Title: Spg20 Spartin isoform X1, Mesocricetus auratus

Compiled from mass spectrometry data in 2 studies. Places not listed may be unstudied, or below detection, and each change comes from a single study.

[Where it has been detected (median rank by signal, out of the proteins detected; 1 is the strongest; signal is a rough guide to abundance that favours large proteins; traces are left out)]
- BHK-21 cells  no. 1600 of 7000 (1 study)
- inferior colliculus  no. 3300 of 5000 (1 study)

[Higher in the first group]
- 4 °C cold exposure vs 37 °C, in hamster BHK-21 fibroblast cells: 1.5x (n=4)